Mus musculus Mpv17 (Mitochondrial inner membrane protein Mpv17)

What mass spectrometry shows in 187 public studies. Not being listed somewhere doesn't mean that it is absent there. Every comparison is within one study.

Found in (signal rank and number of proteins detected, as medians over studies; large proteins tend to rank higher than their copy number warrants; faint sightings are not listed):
- spinal cord stem cell cultures [#940 of 7700 (1 study)]
- cardiomyocytes [#1000 of 5500 (3 studies, 620 to 2700)]
- primary neurons [#1800 of 9200 (1 study)]
- adipose tissue [#1600 of 6500 (1 study)]
- C2C12 cells [#1900 of 7200 (1 study)]
- brown adipose tissue [#1600 of 5300 (6 studies, 1100 to 3000)]
- gastric epithelial cells [#1500 of 4400 (1 study)]
- liver-recruited macrophages [#1600 of 4600 (1 study)]
- left ventricle [#1700 of 4900 (4 studies, 1200 to 3000)]
- right ventricle [#1700 of 4900 (3 studies, 1300 to 2600)]
- kidney [#1700 of 5200 (16 studies, middle half 1400 to 3100)]
- kidney tubules [#2000 of 6600 (1 study)]
- Y1 cells [#1400 of 3400 (1 study)]
- heart [#1600 of 3900 (23 studies, middle half 1100 to 1800)]
- subcutaneous adipose tissue [#2500 of 8700 (1 study)]
- GT1-7 cells [#1700 of 4200 (1 study)]
- C2C12 myotubes [#2100 of 5300 (2 studies, 1000 to 3100)]
- left atrium [#2100 of 5300 (2 studies, 1600 to 2700)]
- right atrium [#2200 of 5500 (2 studies, 1800 to 2500)]
- hepatocytes [#2600 of 7100 (2 studies, 2500 to 2700)]
- reprogrammed hepatocytes [#2000 of 3800 (1 study)]
- mixed forebrain culture [#1900 of 3300 (1 study)]
- visceral adipose tissue [#3000 of 8700 (1 study)]
- quadriceps muscle [#2200 of 4700 (2 studies, 1100 to 3300)]
- pancreatic cancer cells [#2700 of 7100 (1 study)]
- cerebral cortex [#2700 of 7000 (3 studies, 2000 to 3700)]
- cerebellum [#2600 of 6000 (3 studies, 2100 to 3400)]
- thoracic aorta [#3000 of 7900 (1 study)]
- heart infarct border zone [#1800 of 2900 (1 study)]
- brain endothelial cells [#2600 of 5500 (3 studies, 2200 to 3700)]
- liver [#2500 of 5400 (47 studies, middle half 2000 to 3100)]
- BV-2 cells [#3200 of 8100 (1 study)]
- heart left ventricle [#2100 of 3500 (4 studies, 1200 to 3200)]
- retina [#2900 of 6100 (3 studies, 1400 to 3500)]
- peritoneal macrophages [#3100 of 6800 (1 study)]
- cytotoxic T cells [#3200 of 6800 (2 studies, 2800 to 3500)]
- circle of Willis [#2500 of 4000 (1 study)]
- sublingual gland [#2500 of 3900 (1 study)]
- embryonic fibroblasts [#3800 of 8500 (4 studies, 2800 to 4500)]
- cortical neurons [#3400 of 6900 (1 study)]
- colon epithelial cells [#2800 of 4700 (1 study)]
- aorta [#2800 of 4600 (2 studies, 2400 to 3300)]
- astrocytes [#3400 of 6800 (2 studies, 3200 to 3700)]
- gonadal white adipocytes [#4000 of 7600 (1 study)]
- B16-F10 cells [#4000 of 7400 (1 study)]
- hippocampal neurons [#4300 of 8000 (1 study)]
- hypothalamus [#3900 of 6700 (4 studies, 3000 to 4900)]
- stomach [#4200 of 7700 (1 study)]
- spinal cord macrophages [#4400 of 8400 (1 study)]
- bEnd.3 cells [#3600 of 5600 (1 study)]
- subcutaneous white adipose tissue [#4000 of 6900 (2 studies, 3900 to 4200)]
- prefrontal cortex [#3600 of 5600 (2 studies, 2900 to 4400)]
- spleen [#4500 of 8500 (2 studies, 3400 to 5500)]
- pancreatic islets [#4600 of 8500 (2 studies, 3400 to 5800)]
- cultured microglia [#4300 of 7000 (1 study)]
- hippocampus [#4200 of 6800 (9 studies, middle half 4100 to 4900)]
- pancreas [#4400 of 7400 (2 studies, 4300 to 4600)]
- colon [#5000 of 9400 (2 studies)]
- microglia [#4500 of 7400 (1 study)]
- lung [#4600 of 7900 (5 studies, 2800 to 5900)]
- Neuro-2a cells [#4400 of 7200 (2 studies, 3700 to 5200)]
- bone marrow-derived macrophages [#4200 of 6300 (3 studies, 3500 to 4200)]
- embryonic stem cells [#4500 of 7200 (4 studies, 1200 to 4900)]
- brain [#4400 of 6700 (5 studies, 3000 to 6300)]
- cortex [#4400 of 6700 (1 study)]
- CD8+ T cells [#4900 of 7700 (1 study)]
- fibroblasts [#5100 of 7900 (1 study)]
- thalamus [#5700 of 8800 (1 study)]

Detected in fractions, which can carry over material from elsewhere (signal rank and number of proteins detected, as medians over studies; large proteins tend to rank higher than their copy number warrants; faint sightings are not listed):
- heart, mitochondria [#410 of 1700 (2 studies, 320 to 490)]
- heart, membranes [#820 of 3800 (2 studies, 530 to 1100)]
- heart, decellularized extracellular matrix [#730 of 2600 (1 study)]
- brain microvessels, microvascular fragments [#1600 of 9100 (1 study)]
- C2C12 cells, nucleus [#1300 of 5800 (1 study)]

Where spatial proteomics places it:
- mitochondrion [E14TG2a cells]

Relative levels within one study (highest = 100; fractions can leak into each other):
- kidney 100, liver 55, brain 29

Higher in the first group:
- Myc knockout vs control [splenic follicular B cells from mice, sorted and activated in culture with anti-IgM and IL-4 for 24 h]: 1.5-fold (n=3)
- 5 uM corticosterone (24 h) vs medium control [mouse brain endothelial bEnd.3 cells]: 1.6-fold (n=5)
- Compound 27 Elovl1 inhibitor (7 days) vs vehicle [membrane fraction of bone marrow cells from INR leukemic mice co-cultured with bone marrow endothelial cells]: 2.1-fold (n=3)
- CD3/CD28 activation for 24 h vs non-stimulated, empty vector [primary CD4+ T cells from mice transduced with an empty vector]: 1.5-fold (n=4)
- CD3/CD28 activation for 48 h vs non-stimulated, empty vector [primary CD4+ T cells from mice transduced with an empty vector]: 1.6-fold (n=4)
- CYLD-deficient vs wild-type, day 3 of reprogramming [mouse embryonic fibroblasts and early iPSC colonies during reprogramming with Yamanaka factors]: 1.6-fold (n=3)
- 4 weeks vs 1 week of age [kidney of C57BL/6J mice]: 2.3-fold (n=10)
- IMT vs vehicle, both on a chow diet [liver tissue of adult male C57BL/6N mice on a chow diet]: 1.5-fold (n=3)
- IMT vs vehicle, both on a chow diet [ultrapure mitochondria isolated from liver of adult male C57BL/6N mice on a chow diet]: 1.7-fold (n=3)
- IMT vs vehicle, both on a high-fat diet [ultrapure mitochondria isolated from liver of adult male C57BL/6N mice on a high-fat diet]: 1.8-fold (n=3)
- cold (5 °C) vs thermoneutral (30 °C), 3 weeks [subcutaneous white adipose tissue of male C57BL/6J mice]: 1.5-fold (n=5)

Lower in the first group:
- activated vs naive [primary B cells from mouse lymph nodes]: 3.5-fold (n=3)
- LPS and IL-4 (24 h) vs naive [CD19+ B cells sorted from lymph nodes of adult C57BL/6 mice]: 3.9-fold (n=3)
- anti-IgM + anti-CD40 (40 h) vs naive [B cells purified from lymph nodes of adult C57BL/6 mice]: 3.8-fold (n=3)
- anti-IgM + anti-CD40 + IL-4 (40 h) vs naive [B cells purified from lymph nodes of adult C57BL/6 mice]: 2-fold (n=3)
- Psme3 siRNA vs control luciferase siRNA [mouse C2C12 myoblast cells]: 1.6-fold (n=2)
- sorafenib vs DMSO [C2C12 mouse myotubes]: 2.4-fold (n=3)
- CD3/CD28 stimulation for 48 h vs not stimulated, Foxk1 knockout [CD8+ T cells from wild-type mice]: 2.3-fold (n=4)
- wild-type C. rodentium-attached cells (6 dpi) vs uninfected [EpCAM+ colonic epithelial cells sorted from distal colon of C57BL/6 mice]: 1.6-fold (n=3)
- CRM12 C. rodentium-attached cells (6 dpi) vs uninfected [EpCAM+ colonic epithelial cells sorted from distal colon of C57BL/6 mice]: 1.5-fold (n=3)
- 24 h of epiblast-like cell induction vs untreated [mouse embryonic stem cells (E14TG2a) differentiated towards epiblast-like cells]: 1.5-fold (n=4)
- 48 h of epiblast-like cell induction vs untreated [mouse embryonic stem cells (E14TG2a) differentiated towards epiblast-like cells]: 2.3-fold (n=4)
- 72 h of epiblast-like cell induction vs untreated [mouse embryonic stem cells (E14TG2a) differentiated towards epiblast-like cells]: 1.8-fold (n=4)
- heterozygous Chchd10 mutant knock-in vs wild type [heart tissue of mice]: 1.7-fold (n=4)
- Tfam knockout vs control [Percoll-purified mitochondria from hearts of mice]: 1.8-fold (n=2)
- Mterf4 knockout vs control [Percoll-purified mitochondria from hearts of mice]: 2.4-fold (n=4)
- Lrpprc knockout vs control [Percoll-purified mitochondria from hearts of mice]: 2.3-fold (n=3)
- Rbm20-R636Q homozygous (DCM) vs wild type, both given PBS [hearts of mice]: 1.3-fold (n=4)
- LPS (24 h) vs untreated [immortalized mouse macrophages (wild type)]: 2.2-fold (n=3)
- old (20 months) vs young (3 months) [left ventricle of male C57BL/6J mice]: 1.5-fold (n=5)
- postnatal day 5 vs day 2 [oocytes isolated from mouse ovaries]: quantified only in P2 (n=6)
- Pkp2 conditional knockout vs control [right ventricle of mice]: 1.8-fold (n=5)
- spared nerve injury vs sham surgery, 14 days after [sciatic nerve of 4-week-old male mice]: 1.8-fold (n=6)
- high-fat diet in low responders vs control diet [subcutaneous white adipose tissue of adult male C57BL/6 mice]: 2.3-fold (n=5)

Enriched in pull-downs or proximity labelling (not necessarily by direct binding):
- photocatalyst CAT-S labeling vs no-catalyst control [streptavidin pull-downs of mitochondrial proximity-labeled proteins from dissociated kidney cells of healthy C57BL/6 mice]: 2.9-fold (n=3)

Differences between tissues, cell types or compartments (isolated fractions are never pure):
- isolated brain endothelial cells vs full brain tissue [Mus musculus]: quantified only in Brain endothelial cells (n=4)
- kidney vs brain [Mus musculus]: 3.4-fold higher (n=2)
- kidney vs liver, ZT4 [Mus musculus nuclear extract]: 1.5-fold lower (n=3)
- kidney vs liver, ZT10 [Mus musculus nuclear extract]: 2.4-fold higher (n=3)
- left atrium vs left ventricle [heart tissue of mice]: 1.7-fold higher (n=3)
- liver vs brain [Mus musculus]: 1.9-fold higher (n=2)
- lung vs liver, ZT10 [Mus musculus nuclear extract]: 2.7-fold lower (n=3)